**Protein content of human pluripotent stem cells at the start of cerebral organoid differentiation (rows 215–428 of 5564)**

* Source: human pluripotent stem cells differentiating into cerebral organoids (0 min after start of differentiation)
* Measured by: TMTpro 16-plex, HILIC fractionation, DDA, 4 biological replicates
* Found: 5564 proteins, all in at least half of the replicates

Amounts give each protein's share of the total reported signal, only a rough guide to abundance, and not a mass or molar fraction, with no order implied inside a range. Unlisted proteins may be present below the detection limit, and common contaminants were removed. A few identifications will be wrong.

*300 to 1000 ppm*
* AASS (Alpha-aminoadipic semialdehyde synthase, mitochondrial) [Q9UDR5]
* ABCE1 (ATP-binding cassette sub-family E member 1) [P61221]
* ACO2 (Aconitate hydratase, mitochondrial) [Q99798]
* ACSL4 (Long-chain-fatty-acid--CoA ligase 4) [O60488]
* ADAR (Double-stranded RNA-specific adenosine deaminase) [P55265]
* ADSS2 (Adenylosuccinate synthetase isozyme 2) [P30520]
* AKAP12 (A-kinase anchor protein 12) [Q02952]
* ALDH7A1 (Alpha-aminoadipic semialdehyde dehydrogenase) [P49419]
* ANP32A (Acidic leucine-rich nuclear phosphoprotein 32 family member A) [P39687]
* ANXA6 (Annexin A6) [P08133]
* AP2A1 (AP-2 complex subunit alpha-1) [O95782]
* APEX1 (DNA repair nuclease/redox regulator APEX1) [P27695]
* ATP1A1 (Sodium/potassium-transporting ATPase subunit alpha-1) [P05023]
* ATP2A2 (Sarcoplasmic/endoplasmic reticulum calcium ATPase 2) [P16615]
* ATP5F1B (ATP synthase F(1) complex subunit beta, mitochondrial) [P06576]
* BASP1 (Brain acid soluble protein 1) [P80723]
* CALU (Calumenin) [O43852]
* CAP1 (Adenylyl cyclase-associated protein 1) [Q01518]
* CAPRIN1 (Caprin-1) [Q14444]
* CCAR2 (Cell cycle and apoptosis regulator protein 2) [Q8N163]
* CCT4 (T-complex protein 1 subunit delta) [P50991]
* CCT6A (T-complex protein 1 subunit zeta) [P40227]
* CDC42 (Cell division control protein 42 homolog) [P60953]
* CDC5L (Cell division cycle 5-like protein) [Q99459]
* CEBPZ (CCAAT/enhancer-binding protein zeta) [Q03701]
* CKAP4 (Cytoskeleton-associated protein 4) [Q07065]
* CKB (Creatine kinase B-type) [P12277]
* CLIC1 (Chloride intracellular channel protein 1) [O00299]
* CLIC4 (Chloride intracellular channel protein 4) [Q9Y696]
* CNOT1 (CCR4-NOT transcription complex subunit 1) [A5YKK6]
* COPB1 (Coatomer subunit beta) [P53618]
* COPB2 (Coatomer subunit beta') [P35606]
* CRKL (Crk-like protein) [P46109]
* CSDE1 (Cold shock domain-containing protein E1) [O75534]
* CUL1 (Cullin-1) [Q13616]
* DARS1 (Aspartate--tRNA ligase, cytoplasmic) [P14868]
* DBN1 (Drebrin) [Q16643]
* DDX17 (Probable ATP-dependent RNA helicase DDX17) [Q92841]
* DHX15 (ATP-dependent RNA helicase DHX15) [O43143]
* DNM2 (Dynamin-2) [P50570]
* DNMT1 (DNA (cytosine-5)-methyltransferase 1) [P26358]
* DNMT3B (DNA (cytosine-5)-methyltransferase 3B) [Q9UBC3]
* DPP3 (Dipeptidyl peptidase 3) [Q9NY33]
* DSP (Desmoplakin) [P15924]
* DYNC1LI1 (Cytoplasmic dynein 1 light intermediate chain 1) [Q9Y6G9]
* ECPAS (Proteasome adapter and scaffold protein ECM29) [Q5VYK3]
* EEF1D (Elongation factor 1-delta) [P29692]
* EFTUD2 (116 kDa U5 small nuclear ribonucleoprotein component) [Q15029]
* EIF3B (Eukaryotic translation initiation factor 3 subunit B) [P55884]
* EIF3C/EIF3CL (Eukaryotic translation initiation factor 3 subunit C) [Q99613]
* EIF3L (Eukaryotic translation initiation factor 3 subunit L) [Q9Y262]
* EIF4A3 (Eukaryotic initiation factor 4A-III) [P38919]
* EIF4G2 (Eukaryotic translation initiation factor 4 gamma 2) [P78344]
* ERP29 (Endoplasmic reticulum resident protein 29) [P30040]
* EXOSC10 (Exosome complex component 10) [Q01780]
* FBL (rRNA 2'-O-methyltransferase fibrillarin) [P22087]
* FSCN1 (Fascin) [Q16658]
* FUBP1 (Far upstream element-binding protein 1) [Q96AE4]
* FXR1 (RNA-binding protein FXR1) [P51114]
* G6PD (Glucose-6-phosphate 1-dehydrogenase) [P11413]
* GARS1 (Glycine--tRNA ligase) [P41250]
* GART (Trifunctional purine biosynthetic protein adenosine-3) [P22102]
* GFPT1 (Glutamine--fructose-6-phosphate aminotransferase [isomerizing] 1) [Q06210]
* GOT2 (Aspartate aminotransferase, mitochondrial) [P00505]
* GPI (Glucose-6-phosphate isomerase) [P06744]
* GSN (Gelsolin) [P06396]
* GSPT1 (Eukaryotic peptide chain release factor GTP-binding subunit ERF3A) [P15170]
* GSTP1 (Glutathione S-transferase P) [P09211]
* H1-1 (Histone H1.1) [Q02539]
* HCFC1 (Host cell factor 1) [P51610]
* HEATR1 (HEAT repeat-containing protein 1) [Q9H583]
* HK1 (Hexokinase-1) [P19367]
* HMGB3 (High mobility group protein B3) [O15347]
* HNRNPA0 (Heterogeneous nuclear ribonucleoprotein A0) [Q13151]
* HNRNPAB (Heterogeneous nuclear ribonucleoprotein A/B) [Q99729]
* HSPA1B/HSPA1A (Heat shock 70 kDa protein 1B) [P0DMV9]
* HSPE1 (10 kDa heat shock protein, mitochondrial) [P61604]
* HUWE1 (E3 ubiquitin-protein ligase HUWE1) [Q7Z6Z7]
* IGF2R (Cation-independent mannose-6-phosphate receptor) [P11717]
* IPO5 (Importin-5) [O00410]
* IPO7 (Importin-7) [O95373]
* KHSRP (Far upstream element-binding protein 2) [Q92945]
* KIF5B (Kinesin-1 heavy chain) [P33176]
* KPNA2 (Importin subunit alpha-1) [P52292]
* KPNB1 (Importin subunit beta-1) [Q14974]
* KRT19 (Keratin, type I cytoskeletal 19) [K7EMS3]
* LAP3 (Cytosol aminopeptidase) [P28838]
* LDHA (L-lactate dehydrogenase A chain) [P00338]
* LDHB (L-lactate dehydrogenase B chain) [P07195]
* LIN28A (Protein lin-28 homolog A) [Q9H9Z2]
* LMNB2 (Lamin-B2) [Q03252]
* LRRC59 (Leucine-rich repeat-containing protein 59) [Q96AG4]
* LTA4H (Leukotriene A-4 hydrolase) [P09960]
* MACROH2A1 (Core histone macro-H2A.1) [O75367]
* MAPK4 (Mitogen-activated protein kinase 4) [P31152]
* MARS1 (Methionine--tRNA ligase, cytoplasmic) [P56192]
* MCM2 (DNA replication licensing factor MCM2) [P49736]
* MCM5 (DNA replication licensing factor MCM5) [P33992]
* MDH2 (Malate dehydrogenase, mitochondrial) [P40926]
* NAA15 (N-alpha-acetyltransferase 15, NatA auxiliary subunit) [Q9BXJ9]
* NACA (Nascent polypeptide-associated complex subunit alpha, muscle-specific form) [E9PAV3]
* NASP (Nuclear autoantigenic sperm protein) [P49321]
* NCAPD2 (Condensin complex subunit 1) [Q15021]
* NLN (Neurolysin, mitochondrial) [Q9BYT8]
* NONO (Non-POU domain-containing octamer-binding protein) [Q15233]
* NRDC (Nardilysin) [O43847]
* NUCB1 (Nucleobindin-1) [Q02818]
* NUP133 (Nuclear pore complex protein Nup133) [Q8WUM0]
* NUP93 (Nuclear pore complex protein Nup93) [Q8N1F7]
* NUP98 (Nuclear pore complex protein Nup98-Nup96) [P52948]
* PA2G4 (Proliferation-associated protein 2G4) [Q9UQ80]
* PAICS (Bifunctional phosphoribosylaminoimidazole carboxylase/phosphoribosylaminoimidazole succinocarboxamide synthetase) [P22234]
* PARK7 (Parkinson disease protein 7) [Q99497]
* PCBP2 (Poly(rC)-binding protein 2) [Q15366]
* PDCD11 (Protein RRP5 homolog) [Q14690]
* PDCD6IP (Programmed cell death 6-interacting protein) [Q8WUM4]
* PFAS (Phosphoribosylformylglycinamidine synthase) [O15067]
* PFN1 (Profilin-1) [P07737]
* POLR2A (DNA-directed RNA polymerase II subunit RPB1) [P24928]
* PPA1 (Inorganic pyrophosphatase) [Q15181]
* PPIB (Peptidyl-prolyl cis-trans isomerase B) [P23284]
* PRDX1 (Peroxiredoxin-1) [Q06830]
* PRDX4 (Peroxiredoxin-4) [Q13162]
* PRPF19 (Pre-mRNA-processing factor 19) [Q9UMS4]
* PSAT1 (Phosphoserine aminotransferase) [Q9Y617]
* PSMA1 (Proteasome subunit alpha type-1) [P25786]
* PSMC1 (26S proteasome regulatory subunit 4) [P62191]
* PSMC2 (26S proteasome regulatory subunit 7) [P35998]
* PSMC5 (26S proteasome regulatory subunit 8) [P62195]
* PSMD1 (26S proteasome non-ATPase regulatory subunit 1) [Q99460]
* PSMD13 (26S proteasome non-ATPase regulatory subunit 13) [Q9UNM6]
* PSMD2 (26S proteasome non-ATPase regulatory subunit 2) [Q13200]
* PSMD3 (26S proteasome non-ATPase regulatory subunit 3) [O43242]
* PUF60 (Poly(U)-binding-splicing factor PUF60) [Q9UHX1]
* PYGB (Glycogen phosphorylase, brain form) [P11216]
* QARS1 (Glutamine--tRNA ligase) [P47897]
* RACK1 (Small ribosomal subunit protein RACK1) [P63244]
* RAD50 (DNA repair protein RAD50) [Q92878]
* RAN (GTP-binding nuclear protein Ran) [P62826]
* RARS1 (Arginine--tRNA ligase, cytoplasmic) [P54136]
* RBMX (RNA-binding motif protein, X chromosome) [P38159]
* RCN1 (Reticulocalbin-1) [Q15293]
* RIF1 (Telomere-associated protein RIF1) [Q5UIP0]
* RPL13 (Large ribosomal subunit protein eL13) [P26373]
* RPL13A (Large ribosomal subunit protein uL13) [P40429]
* RPL15 (Large ribosomal subunit protein eL15) [P61313]
* RPL17 (Large ribosomal subunit protein uL22) [P18621]
* RPL18 (Large ribosomal subunit protein eL18) [Q07020]
* RPL23 (Large ribosomal subunit protein uL14) [P62829]
* RPL23A (Large ribosomal subunit protein uL23) [P62750]
* RPL24 (Large ribosomal subunit protein eL24) [P83731]
* RPL26 (Large ribosomal subunit protein uL24) [P61254]
* RPL27 (Large ribosomal subunit protein eL27) [P61353]
* RPL27A (Large ribosomal subunit protein uL15) [P46776]
* RPL3 (Large ribosomal subunit protein uL3) [P39023]
* RPL35 (Large ribosomal subunit protein uL29) [P42766]
* RPL35A (Large ribosomal subunit protein eL33) [P18077]
* RPLP0/RPLP0P6 (Large ribosomal subunit protein uL10) [P05388]
* RPN2 (Dolichyl-diphosphooligosaccharide--protein glycosyltransferase subunit 2) [P04844]
* RPS13 (Small ribosomal subunit protein uS15) [P62277]
* RPS18 (Small ribosomal subunit protein uS13) [P62269]
* RPS19 (Small ribosomal subunit protein eS19) [P39019]
* RPS2 (Small ribosomal subunit protein uS5) [P15880]
* RPS25 (Small ribosomal subunit protein eS25) [P62851]
* RPS4X/RPS4Y2 (Small ribosomal subunit protein eS4, X isoform) [P62701]
* RPS5 (Small ribosomal subunit protein uS7) [P46782]
* RPS6 (Small ribosomal subunit protein eS6) [P62753]
* RPS7 (Small ribosomal subunit protein eS7) [P62081]
* RPS8 (Small ribosomal subunit protein eS8) [P62241]
* RPSA (Small ribosomal subunit protein uS2) [P08865]
* RRM1 (Ribonucleoside-diphosphate reductase large subunit) [P23921]
* RTCB (RNA-splicing ligase RtcB homolog) [Q9Y3I0]
* RUVBL1 (RuvB-like 1) [Q9Y265]
* SARS1 (Serine--tRNA ligase, cytoplasmic) [P49591]
* SEC63 (Translocation protein SEC63 homolog) [Q9UGP8]
* SEPTIN2 (Septin-2) [Q15019]
* SERPINB9 (Serpin B9) [P50453]
* SFPQ (Splicing factor, proline- and glutamine-rich) [P23246]
* SLC25A13 (Electrogenic aspartate/glutamate antiporter SLC25A13, mitochondrial) [Q9UJS0]
* SLC3A2 (Amino acid transporter heavy chain SLC3A2) [P08195]
* SMARCA4 (SWI/SNF-related matrix-associated actin-dependent regulator of chromatin subfamily A member 4) [P51532]
* SMARCC1 (SWI/SNF complex subunit SMARCC1) [Q92922]
* SMC4 (Structural maintenance of chromosomes protein 4) [Q9NTJ3]
* SRP68 (Signal recognition particle subunit SRP68) [Q9UHB9]
* SRP72 (Signal recognition particle subunit SRP72) [O76094]
* SRSF1 (Serine/arginine-rich splicing factor 1) [Q07955]
* SRSF7 (Serine/arginine-rich splicing factor 7) [Q16629]
* SSRP1 (FACT complex subunit SSRP1) [Q08945]
* STRAP (Serine-threonine kinase receptor-associated protein) [Q9Y3F4]
* SUPT16H (FACT complex subunit SPT16) [Q9Y5B9]
* SYNE2 (Nesprin-2) [Q8WXH0]
* TALDO1 (Transaldolase) [P37837]
* TCOF1 (Treacle protein) [Q13428]
* TMPO (Lamina-associated polypeptide 2, isoform alpha) [P42166]
* TPM1 (Tropomyosin alpha-1 chain) [P09493]
* TPM4 (Tropomyosin alpha-4 chain) [P67936]
* TPP2 (Tripeptidyl-peptidase 2) [P29144]
* TRA2B (Transformer-2 protein homolog beta) [P62995]
* UBA2 (SUMO-activating enzyme subunit 2) [Q9UBT2]
* UBR4 (E3 ubiquitin-protein ligase UBR4) [Q5T4S7]
* UBTF (Nucleolar transcription factor 1) [P17480]
* UGDH (UDP-glucose 6-dehydrogenase) [O60701]
* UPF1 (Regulator of nonsense transcripts 1) [Q92900]
* USO1 (General vesicular transport factor p115) [O60763]
* USP5 (Ubiquitin carboxyl-terminal hydrolase 5) [P45974]
* USP7 (Ubiquitin carboxyl-terminal hydrolase 7) [Q93009]
* USP9X (Ubiquitin carboxyl-terminal hydrolase 9X) [Q93008]
* VARS1 (Valine--tRNA ligase) [P26640]
* VDAC3 (Non-selective voltage-gated ion channel VDAC3) [Q9Y277]
* WDHD1 (WD repeat and HMG-box DNA-binding protein 1) [O75717]
* XPO1 (Exportin-1) [O14980]
* XRN2 (5'-3' exoribonuclease 2) [Q9H0D6]
* YWHAH (14-3-3 protein eta) [Q04917]
* ZNF638 (Zinc finger protein 638) [Q14966]